**YDR222W (SVF1-like protein YDR222W) in Saccharomyces cerevisiae**

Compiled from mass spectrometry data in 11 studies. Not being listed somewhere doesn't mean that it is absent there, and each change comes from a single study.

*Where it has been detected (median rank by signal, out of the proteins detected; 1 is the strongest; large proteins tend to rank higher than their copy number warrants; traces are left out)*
cultured cells: rank 2400 of 3900 (8 studies, middle half 2300 to 2500)

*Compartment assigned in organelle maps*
cytosol: yeast cells

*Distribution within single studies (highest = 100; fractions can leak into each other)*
fractions of cultured cells: 12,000 g pellet 100, 6,000 g pellet 95, 24,000 g pellet 54, 3,000 g pellet 47, down to cytosol 5

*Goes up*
Saccharomyces cerevisiae cells | 2 h recovery vs YPE growth, wild type | 2.2× (n=3)
Saccharomyces cerevisiae cells | strain YSy764 vs wild-type BY4741, both in SC medium | 2.1× (n=3)

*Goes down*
wild-type Saccharomyces cerevisiae cells grown in SCD medium | tunicamycin (4 h) vs untreated | quantified only in WT untreated (n=4)
wild-type Saccharomyces cerevisiae cells grown in SCD medium | tunicamycin (4 h) vs untreated, in rpn4 deletion cells | quantified only in rpn4 untreated (n=4)
Saccharomyces cerevisiae BY4741 cells | 2 h glycerol at 37°C vs glucose, wild type | quantified only in WT glucose (n=4)
whole-cell homogenate of Saccharomyces cerevisiae (strain SSY122) cells grown in SCD medium | 8 mM DTT (2 h) vs untreated | quantified only in untreated (n=3)
whole-cell homogenate of Saccharomyces cerevisiae (strain SSY122) cells grown in SCD medium | 2 ug/ml tunicamycin (3 h) vs untreated | quantified only in untreated (n=3)

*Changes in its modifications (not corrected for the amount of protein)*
S326 phosphorylation (Q04925): Saccharomyces cerevisiae cells grown in synthetic dextrose complete medium | rapamycin for 1 h vs untreated, in npr1 deletion cells | 1.7× lower (n=3)